## Myrip – Rab effector MyRIP, Mus musculus [Q8K3I4]

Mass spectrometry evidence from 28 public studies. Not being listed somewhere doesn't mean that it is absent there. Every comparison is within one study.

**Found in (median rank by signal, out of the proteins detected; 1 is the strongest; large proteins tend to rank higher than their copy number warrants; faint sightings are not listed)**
nucleus pulposus [rank 1400 of 4300 (1 study)]
hippocampal neurons [rank 2200 of 8000 (1 study)]
gonadal white adipocytes [rank 3000 of 7600 (1 study)]
cerebral cortex [rank 3200 of 7500 (2 studies, 1400 to 5000)]
striatum [rank 3700 of 8800 (1 study)]
MII oocytes [rank 3000 of 5200 (2 studies, 2500 to 3400)]
late 2-cell embryo [rank 3100 of 5200 (2 studies, 2600 to 3500)]
Neuro-2a cells [rank 3600 of 5500 (2 studies, 2100 to 5000)]
hippocampus [rank 3500 of 5000 (5 studies, 2400 to 4500)]
brain [rank 4700 of 7300 (6 studies, 930 to 5300)]
thalamus [rank 5200 of 8800 (1 study)]
brain endothelial cells [rank 4900 of 7200 (1 study)]
retina [rank 5200 of 7700 (1 study)]
pancreas [rank 5400 of 7900 (1 study)]

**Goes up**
medium from Atg7 knockout adipocytes vs medium from wild type adipocytes, both on high-fat diet [medium conditioned for 24 h by gonadal white adipose tissue adipocytes from high-fat-diet-fed mice]: 3.4-fold (n=4)

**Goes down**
DSS colitis day 10 vs healthy [decellularized extracellular matrix of colon from mice]: 2.7-fold (n=5)
DSS colitis day 38 vs healthy [decellularized extracellular matrix of colon from mice]: 3.4-fold (n=5)
DSS colitis day 80 vs healthy [decellularized extracellular matrix of colon from mice]: 2.5-fold (n=5)
cerulein-induced acute pancreatitis vs sham [pancreas of mice]: 2.1-fold (n=6)

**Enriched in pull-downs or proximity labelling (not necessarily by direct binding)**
Anxa1-Cre APEX2 pull-down vs Cre-negative control, Lrrk2 G2019S vehicle [streptavidin pull-downs of APEX2-biotinylated proteins from the striatum of adult mice with Anxa1-Cre-targeted dopamine axons]: quantified only in G2019S vehicle (n=3)

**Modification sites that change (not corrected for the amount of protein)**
S296+S299 phosphorylation (Q8K3I4): TrkC D240A;D242A knock-in vs wild type [cortex of 4-6 week-old mice]: 1.4-fold higher (n=4)